## TOMM22 Mitochondrial import receptor subunit TOM22 homolog, Bos taurus

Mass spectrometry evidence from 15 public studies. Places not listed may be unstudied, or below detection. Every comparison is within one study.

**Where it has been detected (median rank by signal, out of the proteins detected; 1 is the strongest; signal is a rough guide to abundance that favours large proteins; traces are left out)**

* granulosa cells [no. 520 of 4100 (1 study)]
* blastocyst [no. 630 of 2200 (2 studies, 590 to 680)]
* embryo [no. 670 of 1700 (1 study)]
* 4-6 cell embryo [no. 720 of 1600 (1 study)]
* sperm [no. 810 of 1700 (3 studies, 700 to 1700)]
* 8-12 cell embryo [no. 910 of 1600 (1 study)]
* cumulus cells [no. 1100 of 2100 (1 study)]
* soft palate epithelial cells (Bos taurus with Foot-and-mouth disease virus) [no. 1300 of 2400 (1 study)]
* peripheral blood lymphocytes [no. 1300 of 1900 (1 study)]
* arcuate nucleus [no. 2100 of 4300 (1 study)]
* kidney [no. 2500 of 5200 (1 study)]
* anterior pituitary [no. 2300 of 3800 (1 study)]
* testis [no. 2700 of 4400 (1 study)]

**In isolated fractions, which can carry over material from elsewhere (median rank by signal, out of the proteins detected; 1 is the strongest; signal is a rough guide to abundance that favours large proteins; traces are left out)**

* heart, mitochondria [no. 240 of 3500 (1 study)]